== Succinate-semialdehyde dehydrogenase [NADP(+)] (gabD) in Bacillus subtilis ==

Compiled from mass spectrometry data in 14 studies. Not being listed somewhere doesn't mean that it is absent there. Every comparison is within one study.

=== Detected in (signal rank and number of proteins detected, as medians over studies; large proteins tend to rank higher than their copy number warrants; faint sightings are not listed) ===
* pellicle biofilm — rank 490 of 2500 (1 study)
* spores and germinating cells — rank 480 of 1500 (1 study)
* cultured cells — rank 550 of 1600 (9 studies, middle half 420 to 840)
* spores — rank 690 of 1500 (2 studies, 680 to 690)

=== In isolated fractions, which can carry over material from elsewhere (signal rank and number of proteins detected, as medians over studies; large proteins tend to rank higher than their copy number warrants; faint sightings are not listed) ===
* cultured cells, soluble fraction — rank 370 of 1700 (1 study)

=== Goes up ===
* 1 mM diamide for 1 h vs untreated control [cytosolic proteins of Bacillus subtilis 168 trp+ grown in Belitsky minimal medium]: 9.8× (n=3)
* 3% ethanol (60 min) vs untreated [Bacillus subtilis PY79 wild-type cells]: 14× (n=3)
* 3% ethanol (60 min) vs untreated, in stressosome deletion strain [Bacillus subtilis PY79 cells with clean deletion of rsbRA-rsbS and all other stressosome components]: 11× (n=3)
* 3% ethanol (60 min) vs untreated, in rsbRA/rsbS stop-codon strain [Bacillus subtilis PY79 cells with stop codons in rsbRA and rsbS and deletion of other stressosome components]: 11× (n=3)
* 15 min at 54 °C vs before heat shock, wild type [Bacillus subtilis cultures grown in LB medium at 37 °C]: 2.2× (n=3)
* 30 min at 54 °C vs before heat shock, wild type [Bacillus subtilis cultures grown in LB medium at 37 °C]: 2.1× (n=3)
* 60 min at 54 °C vs before heat shock, wild type [Bacillus subtilis cultures grown in LB medium at 37 °C]: 1.6× (n=3)
* 30 min at 54 °C vs before heat shock, ymcA deletion [Bacillus subtilis cultures grown in LB medium at 37 °C]: 3.1× (n=3)
* 60 min at 54 °C vs before heat shock, ymcA deletion [Bacillus subtilis cultures grown in LB medium at 37 °C]: 2.4× (n=3)
* transition phase vs late exponential phase, wild type [Bacillus subtilis 168 cells grown in LB]: 1.6× (n=4)
* 20 h vs 8 h of biofilm growth [pellicle biofilm of Bacillus subtilis NCIB 3610]: 2× (n=3)
* 32 h vs 8 h of biofilm growth [pellicle biofilm of Bacillus subtilis NCIB 3610]: 2.7× (n=3)